Title: Arachidonic acid metabolites in spleen of sham-operated mice

Mouse spleens were taken after a sham operation, which serves as the control for surgical myocardial infarction. Oxylipins derived from arachidonic acid were measured by targeted LC-MS/MS. These oxylipins are the prostaglandins and thromboxane made by cyclooxygenases, the leukotrienes and most HETEs made by lipoxygenases (some HETEs also arise from cyclooxygenase, cytochrome P450 or non-enzymatic oxidation), and the EETs and their diol products made by cytochrome P450 enzymes.

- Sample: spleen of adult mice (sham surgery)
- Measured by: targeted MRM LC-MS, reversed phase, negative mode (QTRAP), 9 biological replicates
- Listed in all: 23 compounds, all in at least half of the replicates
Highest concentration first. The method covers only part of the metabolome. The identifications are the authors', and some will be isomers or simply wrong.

- 12-HETE
- PGD2
- 6-keto-PGF1alpha
- 11-HETE
- 15-HETE
- PGE2
- TXB2
- PGF2alpha
- 5-HETE
- 8-HETE
- PGJ2
- 9-HETE
- LTB4
- 8,9-EET
- 15-oxo-ETE
- 5-oxo-ETE
- 14,15-DHET
- 18-HETE
- 11,12-EET
- 5,6-DHET
- 11,12-DHET
- 8,9-DHET
- Lipoxin A4

PGD2 and 6-keto-PGF1alpha also rank high. 6-keto-PGF1alpha is the stable hydrolysis product of prostacyclin (PGI2), so it serves as a readout of PGI2 production.